== Probable xyloglucan 6-xylosyltransferase 5 (XXT5), Arabidopsis thaliana ==

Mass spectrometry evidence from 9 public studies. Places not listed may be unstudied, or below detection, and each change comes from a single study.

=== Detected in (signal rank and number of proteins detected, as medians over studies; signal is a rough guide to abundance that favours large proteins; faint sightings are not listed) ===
leaf: rank 2100 of 4300 (1 study)
root: rank 2600 of 5700 (4 studies, 1400 to 3900)
whole plant: rank 3800 of 10000 (1 study)
seed: rank 4000 of 7800 (1 study)

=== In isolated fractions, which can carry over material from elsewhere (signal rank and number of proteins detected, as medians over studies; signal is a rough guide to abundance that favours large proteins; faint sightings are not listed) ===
root, plasma membrane: rank 1300 of 4800 (1 study)

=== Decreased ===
imbibed (48 h) vs after-ripened seeds, monosomal fraction — seeds of Arabidopsis thaliana accession Cvi-0 — 10× (n=3)
Cvi-0 vs Col-0, imbibed seeds, monosomal fraction — seeds of Arabidopsis thaliana accession Cvi-0 vs seeds of Arabidopsis thaliana accession Col-0 — 2.9× (n=3)
Cvi-0 vs Col-0, imbibed seeds, polysomal fraction — seeds of Arabidopsis thaliana accession Cvi-0 vs seeds of Arabidopsis thaliana accession Col-0 — 2.2× (n=3)